# Proteins in conditioned medium of human pancreatic stellate cells stimulated with PDGF-BB (rows 1–561 of 1122)

Human pancreatic stellate cells, the main matrix-producing cells of pancreatic cancer stroma, were stimulated with recombinant PDGF-BB. The proteins they released into the culture medium were then measured by label-free mass spectrometry.

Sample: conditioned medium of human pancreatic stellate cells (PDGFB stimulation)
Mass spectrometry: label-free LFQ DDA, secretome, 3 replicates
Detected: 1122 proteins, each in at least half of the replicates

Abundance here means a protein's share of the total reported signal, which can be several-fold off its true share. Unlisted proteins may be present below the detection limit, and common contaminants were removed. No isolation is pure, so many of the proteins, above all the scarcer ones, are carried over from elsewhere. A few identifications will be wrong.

FN1	27%, annotated in: secreted and extracellular space
COL1A1	5.4%, annotated in: secreted and extracellular space
COL1A2	4.1%, annotated in: secreted and extracellular space
TIMP1	4%, annotated in: secreted
SPARC	3.8%, annotated in: secreted and extracellular space
TGFBI	3.6%, annotated in: secreted and extracellular space
PTX3	2.6%, annotated in: secreted
COL6A1	1.8%, annotated in: secreted and extracellular space
SERPINE1	1.6%, annotated in: secreted
IGFBP7	1.5%, annotated in: secreted
VIM	1.5%, annotated in: cytoplasm and cytoskeleton
FBN1	1.4%, annotated in: secreted and extracellular space
DCN	1.4%, annotated in: secreted and extracellular space
COL3A1	1.4%, annotated in: secreted and extracellular space
LAMC1	1.3%, annotated in: secreted and extracellular space
FSTL1	1.1%, annotated in: secreted
LAMA4	1.1%, annotated in: secreted and extracellular space
LAMB1	1.1%, annotated in: secreted and extracellular space
COL6A3	1%, annotated in: secreted and extracellular space
CALU	0.95%, annotated in: endoplasmic reticulum and Golgi
CCDC80	0.88%, annotated in: secreted and extracellular space
HSPG2	0.82%, annotated in: secreted and extracellular space
POSTN	0.81%, annotated in: Golgi and secreted
THBS2	0.77%
MMP2	0.73%, annotated in: secreted and extracellular space
COL5A1	0.68%, annotated in: secreted and extracellular space
LAMA2	0.66%, annotated in: secreted and extracellular space
B2M	0.64%, annotated in: secreted and cell surface
IGFBP6	0.6%, annotated in: secreted
PCOLCE	0.57%, annotated in: secreted
QSOX1	0.57%, annotated in: Golgi and secreted
LGALS3BP	0.55%, annotated in: secreted and extracellular space
LUM	0.55%, annotated in: secreted and extracellular space
NID1	0.55%, annotated in: secreted and extracellular space
IGFBP4	0.55%, annotated in: secreted
THBS1	0.53%, annotated in: secreted and cell surface
LOXL2	0.52%, annotated in: secreted and extracellular space
NUCB1	0.51%, annotated in: Golgi and cytoplasm
LTBP1	0.46%, annotated in: secreted and extracellular space
SERPINE2	0.42%, annotated in: secreted and extracellular space
SERPINH1	0.36%, annotated in: endoplasmic reticulum
TIMP2	0.34%, annotated in: secreted
NID2	0.34%, annotated in: secreted and extracellular space
CST3	0.32%, annotated in: secreted
CCN1	0.32%, annotated in: secreted
APP	0.31%, annotated in: cell membrane and membrane
SPON2	0.3%, annotated in: secreted and extracellular space
COL6A2	0.3%, annotated in: secreted and extracellular space
CTHRC1	0.3%, annotated in: secreted and extracellular space
COL5A2	0.28%, annotated in: secreted and extracellular space
ABI3BP	0.25%, annotated in: secreted
COL12A1	0.25%, annotated in: secreted and extracellular space
ENO1	0.25%, annotated in: cytoplasm and cell membrane
MT2A/MT1X/MT1G	0.25%
HGF	0.24%
LTBP2	0.24%, annotated in: secreted and extracellular space
AHNAK	0.24%, annotated in: nucleus
LOX	0.24%, annotated in: secreted and extracellular space
EFEMP1	0.22%, annotated in: secreted and extracellular space
CTSB	0.21%, annotated in: lysosome and melanosome
RCN1	0.2%, annotated in: endoplasmic reticulum
ACTG1/ACTB	0.2%, annotated in: cytoplasm and cytoskeleton
FLNA	0.2%, annotated in: cytoplasm and cell cortex
PSAP	0.19%, annotated in: lysosome and secreted
BGN	0.18%, annotated in: secreted and extracellular space
SERPINF1	0.17%, annotated in: secreted and melanosome
FBLN1	0.17%, annotated in: secreted and extracellular space
PXDN	0.17%, annotated in: secreted and extracellular space
CTSL	0.16%, annotated in: lysosome and apical cell membrane
TPM4	0.16%, annotated in: cytoplasm and cytoskeleton
ENPP2	0.15%, annotated in: secreted
ACTN1	0.15%, annotated in: cytoplasm and cytoskeleton
TFPI2	0.15%, annotated in: secreted
C1R	0.15%, annotated in: secreted and cell surface
CLU	0.14%, annotated in: secreted and cytoplasm
TPI1	0.14%, annotated in: cytoplasm
CFH	0.14%, annotated in: secreted
TPP1	0.14%, annotated in: lysosome and melanosome
SDF4	0.14%, annotated in: Golgi and cytoplasm
CFL1	0.13%, annotated in: nucleus and cytoplasm
IGFBP2	0.13%, annotated in: secreted
GOLM1	0.13%, annotated in: Golgi
CD248	0.12%, annotated in: membrane
PTGDS	0.12%, annotated in: rough endoplasmic reticulum and nucleus
CLSTN1	0.12%, annotated in: postsynaptic cell membrane and endoplasmic reticulum
VASN	0.12%, annotated in: membrane and secreted
DKK3	0.12%, annotated in: secreted
FBN2	0.12%, annotated in: secreted and extracellular space
CLEC11A	0.11%, annotated in: cytoplasm and secreted
ANXA2/ANXA2P2	0.11%, annotated in: secreted and extracellular space
PLEC	0.11%, annotated in: cytoplasm and cytoskeleton
C1S	0.11%, annotated in: secreted and cell surface
MSN	0.11%, annotated in: cell membrane and cytoplasm
GPC1	0.1%, annotated in: cell membrane and endosome
OLFML3	0.1%, annotated in: secreted
PFN1	0.1%, annotated in: cytoplasm and cytoskeleton
CTSC	0.1%, annotated in: lysosome
FBLN5	0.1%, annotated in: secreted and extracellular space
S100A6	0.1%, annotated in: nucleus and cytoplasm
TFPI	0.099%, annotated in: secreted and microsome membrane
CCN2	0.097%, annotated in: secreted and extracellular space
P4HB	0.095%, annotated in: endoplasmic reticulum and melanosome
SEMA3C	0.093%, annotated in: secreted
ALCAM	0.092%, annotated in: cell membrane and cell projection
SEMA7A	0.092%, annotated in: cell membrane
EFEMP2	0.09%, annotated in: secreted and extracellular space
GREM1	0.087%, annotated in: secreted
ECM1	0.086%, annotated in: secreted and extracellular space
HSPA5	0.084%, annotated in: endoplasmic reticulum and melanosome
BMP1	0.084%, annotated in: Golgi and secreted
NPC2	0.081%, annotated in: secreted and endoplasmic reticulum
ADAM9	0.079%, annotated in: cell membrane and secreted
CALR	0.078%, annotated in: endoplasmic reticulum and cytoplasm
PPIA	0.076%, annotated in: cytoplasm and secreted
ALDOA	0.076%, annotated in: cytoplasm and myofibril
ADAMTS1	0.076%, annotated in: secreted and extracellular space
SPOCK1	0.074%, annotated in: secreted and extracellular space
SERPING1	0.074%, annotated in: secreted
CTSD	0.073%, annotated in: lysosome and melanosome
COL4A2	0.072%, annotated in: secreted and extracellular space
NUCB2	0.072%, annotated in: Golgi and membrane
PPIB	0.072%, annotated in: virion and endoplasmic reticulum
GAPDH	0.071%, annotated in: cytoplasm and cytosol
CALM3/CALM2/CALM1	0.071%, annotated in: cytoplasm and cytoskeleton
LGALS1	0.071%, annotated in: secreted and extracellular space
YWHAE	0.07%, annotated in: nucleus and cytoplasm
IQGAP1	0.069%, annotated in: cell membrane and nucleus
LAMB2	0.068%, annotated in: secreted and extracellular space
STC2	0.067%, annotated in: secreted
HSPA8	0.066%, annotated in: cytoplasm and melanosome
PAMR1	0.065%, annotated in: secreted
EMILIN1	0.064%, annotated in: secreted and extracellular space
NRP1	0.062%, annotated in: secreted and mitochondrion
LAMA5	0.061%, annotated in: secreted and extracellular space
PLAT	0.061%, annotated in: secreted and extracellular space
SRPX2	0.06%, annotated in: secreted and cytoplasm
FLNC	0.06%, annotated in: cytoplasm and membrane
LAMA1	0.059%, annotated in: secreted and extracellular space
CALD1	0.058%
HTRA1	0.057%, annotated in: cell membrane and secreted
PLOD1	0.056%, annotated in: rough endoplasmic reticulum membrane
HEXB	0.055%, annotated in: lysosome and cytoplasmic vesicle
NME2	0.054%, annotated in: cytoplasm and cell projection
SRGN	0.053%, annotated in: cytoplasmic granule and cytolytic granule
CTSK	0.052%, annotated in: lysosome and secreted
GSN	0.052%, annotated in: cytoplasm and cytoskeleton
SH3BGRL3	0.052%, annotated in: cytoplasm and cytosol
PDIA3	0.052%, annotated in: endoplasmic reticulum and melanosome
ACTN4	0.051%, annotated in: nucleus and cytoplasm
YWHAZ	0.049%, annotated in: cytoplasm and melanosome
ISLR	0.049%, annotated in: secreted
LDHA	0.048%, annotated in: cytoplasm
ITGBL1	0.047%, annotated in: secreted
INS/INS-IGF2	0.046%, annotated in: secreted
HERC1	0.046%, annotated in: membrane and cytoplasm
COL4A1	0.045%, annotated in: secreted and extracellular space
PRG4	0.044%, annotated in: secreted
SVEP1	0.043%, annotated in: secreted and nucleus
CD109	0.043%, annotated in: cell membrane
PROCR	0.043%, annotated in: membrane
TXN	0.043%, annotated in: nucleus and cytoplasm
ADAM10	0.042%, annotated in: cell membrane and Golgi
SFRP1	0.042%, annotated in: secreted
SLIT2	0.041%, annotated in: secreted
FBLN2	0.04%, annotated in: secreted and extracellular space
LDHB	0.039%, annotated in: cytoplasm and mitochondrion
TAGLN	0.039%, annotated in: cytoplasm
RCN3	0.039%, annotated in: endoplasmic reticulum
SSC5D	0.039%, annotated in: secreted and cytoplasm
PRSS23	0.038%, annotated in: secreted
VCAN	0.038%, annotated in: secreted and extracellular space
MYH9	0.038%, annotated in: cytoplasm and cytoskeleton
ADAMTS2	0.036%, annotated in: secreted and extracellular space
MAP4	0.036%, annotated in: cytoplasm and cytoskeleton
LGMN	0.035%, annotated in: lysosome
CRISPLD2	0.035%, annotated in: secreted
XYLT1	0.035%, annotated in: Golgi and secreted
PCSK9	0.034%, annotated in: cytoplasm and secreted
GDI2	0.034%, annotated in: cytoplasm and membrane
CPE	0.034%, annotated in: cytoplasmic vesicle and secretory vesicle
MMP14	0.034%, annotated in: cell membrane and melanosome
MDK	0.033%, annotated in: secreted
PAPPA	0.033%, annotated in: secreted
ANPEP	0.033%, annotated in: cell membrane
PTK7	0.033%, annotated in: membrane and cell junction
GAS6	0.032%, annotated in: secreted
GGH	0.032%, annotated in: secreted and extracellular space
AEBP1	0.03%, annotated in: secreted and cytoplasm
FKBP10	0.03%, annotated in: endoplasmic reticulum
EEF2	0.029%, annotated in: cytoplasm and nucleus
HSPB1	0.029%, annotated in: cytoplasm and nucleus
CTSZ	0.029%, annotated in: lysosome
RNASE4	0.029%, annotated in: secreted
FLNB	0.029%, annotated in: cytoplasm and cell cortex
IGFBP5	0.029%, annotated in: secreted and cytoplasm
PRSS1	0.029%, annotated in: secreted and extracellular space
VCL	0.028%, annotated in: cell membrane and cell junction
PRNP	0.028%, annotated in: cell membrane and Golgi
PROS1	0.028%, annotated in: secreted
COTL1	0.027%, annotated in: cytoplasm and cytoskeleton
PEBP1	0.027%, annotated in: cytoplasm
S100A11	0.027%, annotated in: cytoplasm and nucleus
LRP1	0.027%, annotated in: cell membrane and membrane
TPM3	0.026%
TAGLN2	0.026%
PRDX1	0.026%, annotated in: cytoplasm and melanosome
HEXA	0.026%, annotated in: lysosome
TLN1	0.026%, annotated in: cell projection and ruffle membrane
CSF1	0.025%, annotated in: cell membrane and secreted
VCP	0.025%, annotated in: cytoplasm and cytosol
LDLR	0.025%, annotated in: cell membrane and membrane
PARK7	0.025%, annotated in: cell membrane and cytoplasm
CDH2	0.025%, annotated in: cell membrane and sarcolemma
CORO1C	0.025%, annotated in: cell membrane and cell projection
HSP90AA1	0.025%, annotated in: nucleus and cytoplasm
VEGFC	0.025%, annotated in: secreted
SPTAN1	0.024%, annotated in: cytoplasm and cytoskeleton
TMSB4X	0.024%, annotated in: cytoplasm and cytoskeleton
PLBD2	0.024%, annotated in: lysosome
COMP	0.023%, annotated in: secreted and extracellular space
MAN1A1	0.023%, annotated in: Golgi
DAG1	0.023%, annotated in: secreted and extracellular space
AKAP12	0.023%, annotated in: cytoplasm and cell cortex
TPM2	0.023%
CD44	0.022%, annotated in: cell membrane and cell projection
MFGE8	0.022%, annotated in: membrane and secreted
SDC4	0.022%, annotated in: membrane and secreted
AGRN	0.022%, annotated in: secreted and extracellular space
MANBA	0.022%, annotated in: lysosome
GLG1	0.021%, annotated in: Golgi and cytoplasm
PRDX6	0.021%, annotated in: cytoplasm and lysosome
MFAP5	0.021%, annotated in: secreted and extracellular space
YWHAG	0.021%, annotated in: cytoplasm and cytosol
BASP1	0.021%, annotated in: cell membrane and cell projection
GPI	0.02%, annotated in: cytoplasm and secreted
PKM	0.02%, annotated in: cytoplasm and nucleus
LASP1	0.02%, annotated in: cytoplasm and cell cortex
ATP6AP1	0.02%, annotated in: endoplasmic reticulum and cytoplasmic vesicle
LMNA	0.019%, annotated in: nucleus and nucleoplasm
HSPA13	0.019%, annotated in: microsome and endoplasmic reticulum
CD59	0.019%, annotated in: cell membrane and secreted
SRPX	0.019%, annotated in: cell surface
GASK1B	0.018%, annotated in: Golgi
MDH2	0.018%, annotated in: mitochondrion
TKT	0.018%
GNS	0.018%, annotated in: lysosome
YWHAB	0.018%, annotated in: cytoplasm and melanosome
WNT5A	0.017%, annotated in: secreted and extracellular space
GDF15	0.017%, annotated in: secreted
PLTP	0.017%, annotated in: secreted and nucleus
CFD	0.017%, annotated in: secreted
SIAE	0.017%, annotated in: lysosome and cytoplasm
ADAMTSL1	0.017%, annotated in: secreted and extracellular space
PLS3	0.017%, annotated in: cytoplasm
HSPE1	0.017%, annotated in: mitochondrion
B4GALT1	0.016%, annotated in: Golgi and cell membrane
EEF1A1P5/EEF1A1/EEF1A2	0.016%, annotated in: cytoplasm
IGFBP3	0.016%, annotated in: secreted and nucleus
GALNT2	0.016%, annotated in: Golgi and secreted
DKK1	0.016%, annotated in: secreted
WDR1	0.015%, annotated in: cytoplasm and cytoskeleton
FSCN1	0.015%, annotated in: cytoplasm and cytosol
TXNDC5	0.015%, annotated in: endoplasmic reticulum
SOD1	0.015%, annotated in: cytoplasm and nucleus
OAF	0.015%
RPLP2	0.015%
RNASET2	0.015%, annotated in: secreted and lysosome
COL18A1	0.015%, annotated in: secreted and extracellular space
MYL6	0.015%
MYDGF	0.015%, annotated in: secreted and endoplasmic reticulum
H2BC13/H2BC14/H2BC15/…	0.015%, annotated in: nucleus and chromosome
PDGFRL	0.014%, annotated in: secreted
RPS27A	0.014%, annotated in: cytoplasm and nucleus
SERBP1	0.014%, annotated in: cytoplasm and nucleus
ATRN	0.014%, annotated in: cell membrane and secreted
CTSA	0.014%, annotated in: lysosome
FAM3C	0.014%, annotated in: secreted and cytoplasmic vesicle
HNRNPA2B1	0.014%, annotated in: nucleus and nucleoplasm
HSP90B1	0.014%, annotated in: endoplasmic reticulum and sarcoplasmic reticulum lumen
PDGFB	0.014%, annotated in: secreted
MARCKS	0.014%, annotated in: cell membrane and cytoplasm
LOXL1	0.014%, annotated in: secreted and extracellular space
TXNRD1	0.014%, annotated in: cytoplasm and nucleus
TPT1	0.014%, annotated in: cytoplasm
GSTP1	0.014%, annotated in: cytoplasm and mitochondrion
FSTL3	0.014%, annotated in: secreted and nucleus
PAM	0.014%, annotated in: cytoplasmic vesicle and secretory vesicle membrane
SPTBN1	0.014%, annotated in: cytoplasm and cytoskeleton
PRKCSH	0.013%, annotated in: endoplasmic reticulum
FUCA2	0.013%, annotated in: secreted
PGAM1	0.013%
INHBA	0.013%, annotated in: secreted
EZR	0.013%, annotated in: apical cell membrane and cell projection
STC1	0.013%, annotated in: secreted
LIPA	0.013%, annotated in: lysosome
FST	0.013%, annotated in: secreted and nucleus
HSPD1	0.013%, annotated in: mitochondrion
GSTO1	0.012%, annotated in: cytoplasm and cytosol
TGOLN2	0.012%, annotated in: cell membrane and Golgi
MRC2	0.012%, annotated in: membrane
TUBA1B/TUBA4A	0.012%, annotated in: cytoplasm and cytoskeleton
AXL	0.012%, annotated in: cell membrane
P3H1	0.012%, annotated in: endoplasmic reticulum and secreted
TGFB1	0.012%, annotated in: secreted and extracellular space
CAP1	0.012%, annotated in: cell membrane
DPYSL2	0.011%, annotated in: cytoplasm and cytosol
ADM	0.011%, annotated in: secreted
CLIC4	0.011%, annotated in: cytoplasm and cytoskeleton
COL5A3	0.011%, annotated in: secreted and extracellular space
MAP1B	0.011%, annotated in: cytoplasm and cytoskeleton
MAN2A1	0.011%, annotated in: Golgi
CNPY2	0.011%, annotated in: endoplasmic reticulum
APOD	0.011%, annotated in: secreted
PGK1	0.011%, annotated in: cytoplasm and cytosol
CCBE1	0.011%, annotated in: secreted
ITM2B	0.011%, annotated in: Golgi and cell membrane
COL14A1	0.011%, annotated in: secreted and extracellular space
CYCS	0.011%, annotated in: mitochondrion
NAGLU	0.011%, annotated in: lysosome
CAVIN1	0.011%, annotated in: membrane and caveola
CHID1	0.011%, annotated in: secreted and lysosome
ZYX	0.01%, annotated in: cytoplasm and cytoskeleton
RPLP0/RPLP0P6	0.01%, annotated in: nucleus and cytoplasm
MXRA8	0.01%, annotated in: cell membrane and cell junction
FABP5	0.01%, annotated in: cytoplasm and nucleus
DBI	0.01%, annotated in: endoplasmic reticulum and Golgi
SCUBE3	0.01%, annotated in: secreted and cell surface
SULF1	0.0099%, annotated in: endoplasmic reticulum and Golgi
IGF2	0.0099%, annotated in: secreted
ARHGDIA	0.0099%, annotated in: cytoplasm
MDH1	0.0098%, annotated in: cytoplasm and cytosol
MFAP2	0.0098%, annotated in: secreted and extracellular space
GM2A	0.0096%, annotated in: lysosome
FTH1	0.0094%, annotated in: cytoplasm and lysosome
MYL12A/MYL12B	0.0093%
TNFAIP6	0.0092%, annotated in: secreted
NBL1	0.0092%, annotated in: secreted
LRRC17	0.0092%, annotated in: secreted and extracellular space
DNASE2	0.0092%, annotated in: lysosome
PRCP	0.0092%, annotated in: lysosome
MIF	0.0092%, found in 2 of 3, annotated in: secreted and cytoplasm
PSAT1	0.0091%
RPS28	0.0091%, annotated in: cytoplasm and cytosol
RAD23B	0.009%, annotated in: nucleus and cytoplasm
GANAB	0.009%, annotated in: endoplasmic reticulum and Golgi
FKBP1A	0.009%, annotated in: cytoplasm and cytosol
ANGPTL4	0.0088%, annotated in: secreted and extracellular space
SIL1	0.0088%, annotated in: endoplasmic reticulum
MFAP4	0.0087%, annotated in: secreted and extracellular space
PVR	0.0087%, annotated in: cell membrane and secreted
UCHL1	0.0087%, annotated in: cytoplasm and endoplasmic reticulum
CLN5	0.0087%, annotated in: lysosome and membrane
YWHAQ	0.0086%, annotated in: cytoplasm
CD81	0.0086%, annotated in: cell membrane and basolateral cell membrane
APLP2	0.0084%, annotated in: cell membrane and nucleus
SCG5	0.0083%, annotated in: secreted
HLA-A	0.0083%, annotated in: cell membrane and endoplasmic reticulum
TNFRSF12A	0.0082%, annotated in: membrane
ANXA5	0.0082%
GRN	0.0082%, annotated in: secreted and lysosome
ANXA1	0.0082%, annotated in: nucleus and cytoplasm
GALNT10	0.0081%, annotated in: Golgi
PDIA4	0.0081%, annotated in: endoplasmic reticulum and melanosome
PLAUR	0.0081%, annotated in: cell membrane and cell projection
GCNT1	0.0081%, annotated in: Golgi
NPM1	0.008%, annotated in: nucleus and nucleolus
IFI30	0.008%, annotated in: secreted and lysosome
CDH13	0.008%, annotated in: cell membrane and cytoplasm
CTTN	0.0078%, annotated in: cytoplasm and cytoskeleton
SDCBP	0.0078%, annotated in: cell junction and focal adhesion
OGN	0.0078%, annotated in: secreted and extracellular space
DMKN	0.0078%, annotated in: secreted
MINPP1	0.0078%, annotated in: endoplasmic reticulum and secreted
HSPA4	0.0077%, annotated in: cytoplasm
LTBP3	0.0077%, annotated in: secreted and extracellular space
LGALS3	0.0076%, annotated in: cytoplasm and nucleus
EIF4B	0.0076%
APOE	0.0076%, annotated in: secreted and extracellular space
GLB1	0.0075%, annotated in: lysosome and cytoplasm
ADAMTS12	0.0075%, annotated in: secreted and extracellular space
RPL5	0.0075%, annotated in: cytoplasm and nucleus
NIT2	0.0075%, found in 2 of 3, annotated in: cytoplasm
HSP90AB1	0.0074%, annotated in: cytoplasm and melanosome
HNRNPA1/HNRNPA1L3/HNRNPA1L2	0.0073%, annotated in: nucleus and cytoplasm
RDX	0.0073%, annotated in: cell membrane and cytoplasm
EXTL2	0.0071%, annotated in: endoplasmic reticulum and secreted
PSMA5	0.007%, annotated in: cytoplasm and nucleus
PLOD3	0.0069%, annotated in: rough endoplasmic reticulum and endoplasmic reticulum
QSOX2	0.0068%, annotated in: membrane and secreted
S100A13	0.0068%, annotated in: cytoplasm and secreted
PDCD6IP	0.0068%, annotated in: cytoplasm and cytosol
MAN2B1	0.0068%, annotated in: lysosome
CPQ	0.0067%, annotated in: endoplasmic reticulum and Golgi
FTL	0.0067%, annotated in: cytoplasmic vesicle and autophagosome
STMN1	0.0066%, annotated in: cytoplasm and cytoskeleton
LMAN2	0.0066%, annotated in: endoplasmic reticulum and Golgi
CHI3L1	0.0065%, annotated in: secreted and extracellular space
EIF5A	0.0063%, annotated in: cytoplasm and nucleus
RPS2	0.0062%, annotated in: cytoplasm and nucleus
GNPTG	0.0062%, annotated in: secreted and Golgi
PTMA	0.0062%, annotated in: nucleus
H2AC14/H2AC12/H2AJ/…	0.0061%, annotated in: nucleus and chromosome
UGP2	0.0061%, annotated in: cytoplasm
CNN3	0.0061%
PLOD2	0.0061%, annotated in: rough endoplasmic reticulum membrane
NEU1	0.006%, annotated in: lysosome and cell membrane
TPD52L2	0.006%
RPL22	0.006%, annotated in: cytoplasm
RPL10A	0.0059%, annotated in: cytoplasm
CUTA	0.0059%
FKBP14	0.0059%, annotated in: endoplasmic reticulum
EEF1B2	0.0058%
UAP1	0.0058%, annotated in: cytoplasm and cytosol
HMGA1	0.0057%, annotated in: nucleus and chromosome
RRBP1	0.0056%, annotated in: endoplasmic reticulum
EEF1G	0.0056%
PAPPA2	0.0056%, annotated in: secreted
RPLP1	0.0056%
C1QBP	0.0056%, annotated in: mitochondrion and nucleus
CLEC3B	0.0056%, annotated in: secreted
SEC23A	0.0056%, annotated in: cytoplasmic vesicle and copii-coated vesicle membrane
RPS3	0.0055%, annotated in: cytoplasm and nucleus
BTD	0.0055%, annotated in: secreted and extracellular space
RPS3A	0.0055%, annotated in: cytoplasm and nucleus
PSMA6	0.0054%, annotated in: cytoplasm and nucleus
EHD2	0.0054%, annotated in: cell membrane and membrane
ASAH1	0.0054%, annotated in: lysosome and secreted
TWSG1	0.0052%, annotated in: secreted
TBCA	0.0052%, annotated in: cytoplasm and cytoskeleton
PPT1	0.0052%, annotated in: lysosome and secreted
ACTR3	0.0052%, annotated in: cytoplasm and cytoskeleton
ERP44	0.0051%, annotated in: endoplasmic reticulum
GOT1	0.0051%, annotated in: cytoplasm
EXT1	0.0051%, annotated in: Golgi and endoplasmic reticulum
PCDHGA12	0.005%, annotated in: cell membrane
JPT1	0.005%, annotated in: nucleus and cytoplasm
ITGA5	0.005%, annotated in: cell membrane and cell junction
GALNS	0.005%, annotated in: lysosome
CAPZA1	0.005%, annotated in: cytoplasm and cytoskeleton
CSTB	0.0049%, found in 2 of 3, annotated in: cytoplasm and nucleus
ATP6AP2	0.0049%, annotated in: endoplasmic reticulum and lysosome
RPS8	0.0048%, annotated in: cytoplasm and membrane
CRIM1	0.0048%, annotated in: secreted and cell membrane
ADAM17	0.0048%, annotated in: cell membrane
NRCAM	0.0047%, annotated in: cell membrane and cell projection
RPL19	0.0047%, annotated in: cytoplasm
MMP19	0.0047%, annotated in: secreted and extracellular space
SEPTIN2	0.0046%, annotated in: cytoplasm and cytoskeleton
MMP3	0.0046%, annotated in: secreted and extracellular space
LOXL3	0.0046%, annotated in: secreted and extracellular space
SCG2	0.0046%, annotated in: secreted
RPL4	0.0045%, annotated in: cytoplasm
STIP1	0.0045%, annotated in: cytoplasm and nucleus
ARSA	0.0045%, annotated in: endoplasmic reticulum and lysosome
GAA	0.0045%, annotated in: lysosome
SERPINA3	0.0045%, annotated in: secreted
SMPD1	0.0045%, annotated in: lysosome and lipid droplet
PLA2G15	0.0044%, annotated in: lysosome and secreted
RPL3	0.0044%, annotated in: nucleus and nucleolus
TNXB	0.0044%, annotated in: secreted and extracellular space
NEXN	0.0043%, annotated in: cytoplasm and cytoskeleton
VCAM1	0.0043%, annotated in: cell membrane and secreted
RNH1	0.0043%, annotated in: cytoplasm and nucleus
S100A16	0.0043%, annotated in: nucleus and nucleolus
RPS7	0.0043%, annotated in: cytoplasm and cytoskeleton
RPL12	0.0043%, annotated in: cytoplasm
ADAMTS4	0.0042%, annotated in: secreted and extracellular space
CPA4	0.0042%, annotated in: secreted
AHCY	0.0042%, annotated in: cytoplasm and melanosome
NCL	0.0042%, annotated in: nucleus and nucleolus
GSS	0.0042%
PSMA7	0.0042%, annotated in: cytoplasm and nucleus
PDCD5	0.0042%
CAST	0.0042%
CDC37	0.0041%, annotated in: cytoplasm
EEF1D	0.0041%, annotated in: nucleus
OS9	0.0041%, annotated in: endoplasmic reticulum
GOT2	0.0041%, annotated in: mitochondrion and cell membrane
PDIA6	0.0041%, annotated in: endoplasmic reticulum and cell membrane
MVP	0.0041%, annotated in: cytoplasm and nucleus
VAT1	0.004%, annotated in: cytoplasm and mitochondrion
LTBP4	0.004%, annotated in: secreted and extracellular space
SMPDL3A	0.004%, annotated in: secreted
HARS1	0.004%, annotated in: cytoplasm
TNKS1BP1	0.004%, annotated in: nucleus and cytoplasm
PLXDC2	0.004%, annotated in: membrane
METRNL	0.004%, annotated in: secreted
PSMA1	0.0039%, annotated in: cytoplasm and nucleus
GLO1	0.0039%
LIMA1	0.0039%, annotated in: cytoplasm and cell junction
RPL7A	0.0039%, annotated in: cytoplasm
RPS9	0.0039%, annotated in: cytoplasm and nucleus
CTBS	0.0039%, annotated in: lysosome
COL7A1	0.0039%, annotated in: secreted and extracellular space
RPS11	0.0039%, annotated in: cytoplasm and nucleus
RAN	0.0039%, annotated in: nucleus and cytoplasm
SERPINB6	0.0038%, annotated in: cytoplasm
ACLY	0.0038%, annotated in: cytoplasm and cytosol
ITGB1	0.0038%, annotated in: cell membrane and cell projection
NTN4	0.0038%, annotated in: secreted and extracellular space
GSR	0.0038%, annotated in: mitochondrion and cytoplasm
CSPG4	0.0037%, annotated in: cell membrane and apical cell membrane
ULBP2	0.0037%, annotated in: cell membrane and endoplasmic reticulum
B4GAT1	0.0037%, annotated in: Golgi
PLIN3	0.0037%, annotated in: lipid droplet and endosome membrane
EPB41L2	0.0037%, annotated in: cytoplasm and cytoskeleton
RANBP1	0.0036%
PSMB5	0.0036%, annotated in: cytoplasm and nucleus
UBE2L3/UBE2L5	0.0036%, annotated in: nucleus and cytoplasm
MIA3	0.0036%, annotated in: endoplasmic reticulum
DCBLD2	0.0036%, annotated in: membrane
HNRNPK	0.0036%, annotated in: cytoplasm and nucleus
RTN4	0.0036%
CA12	0.0036%, annotated in: membrane and cell membrane
SLC39A10	0.0035%, annotated in: cell membrane and apical cell membrane
RPS18	0.0035%, annotated in: cytoplasm
TXNDC17	0.0035%, annotated in: cytoplasm
SET/SETSIP	0.0035%, annotated in: cytoplasm and cytosol
RPS6	0.0035%, annotated in: cytoplasm and nucleus
SH3BGRL	0.0034%, annotated in: cytoplasm and cytosol
CAPN2	0.0034%, annotated in: cytoplasm and cell membrane
RPL7	0.0034%, annotated in: cytoplasm
GARS1	0.0034%, annotated in: cytoplasm and cell projection
MAN2B2	0.0034%, annotated in: secreted
RPSA	0.0034%, annotated in: cell membrane and cytoplasm
RPL35A	0.0034%, annotated in: cytoplasm
PDLIM5	0.0034%, annotated in: postsynaptic density and presynapse
ADAMTS14	0.0034%, annotated in: secreted and extracellular space
CAPZB	0.0033%, annotated in: cytoplasm and cytoskeleton
QPCT	0.0033%, annotated in: secreted
RPS19	0.0033%, annotated in: cytoplasm and nucleus
NES	0.0033%
TIMP3	0.0033%, annotated in: secreted and extracellular space
EXT2	0.0033%, annotated in: Golgi and endoplasmic reticulum
RARRES1	0.0033%, annotated in: membrane and secreted
PNP	0.0033%, annotated in: cytoplasm
CREG1	0.0033%, annotated in: secreted
GDI1	0.0032%, annotated in: cytoplasm and Golgi
RGMB	0.0032%, annotated in: cell membrane and membrane raft
PTGR1	0.0032%, annotated in: cytoplasm
HSPB6	0.0032%, annotated in: cytoplasm and nucleus
NRP2	0.0032%, annotated in: membrane and secreted
PTMS	0.0032%
AGA	0.0031%, annotated in: lysosome
EDF1	0.0031%, annotated in: cytoplasm and nucleus
THBS3	0.0031%
ARPC2	0.0031%, annotated in: cytoplasm and cytoskeleton
ARPC1B	0.0031%, annotated in: cytoplasm and cytoskeleton
PALM2AKAP2	0.0031%, annotated in: apical cell membrane
PRDX2	0.0031%, annotated in: cytoplasm
ANGPT1	0.0031%, annotated in: secreted
COL16A1	0.0031%, annotated in: secreted and extracellular space
SLC3A2	0.0031%, annotated in: apical cell membrane and cell membrane
PRDX3	0.0031%, annotated in: mitochondrion and cytoplasm
RPS12	0.0031%, annotated in: cytoplasm and nucleus
TARS1	0.0031%, annotated in: cytoplasm
DBN1	0.003%, annotated in: cytoplasm and cell projection
CRLF1	0.003%, annotated in: secreted
HEBP2	0.003%, annotated in: cytoplasm and mitochondrion
CNN2	0.003%
RPL8	0.003%, annotated in: cytoplasm

Fibronectin is by far the most abundant protein. Collagens I, III, V and VI, laminins, perlecan, periostin, decorin and lumican follow, as do matrix regulators such as TIMP1, MMP2 and LOXL2. This reflects the strong extracellular matrix output of activated stellate cells.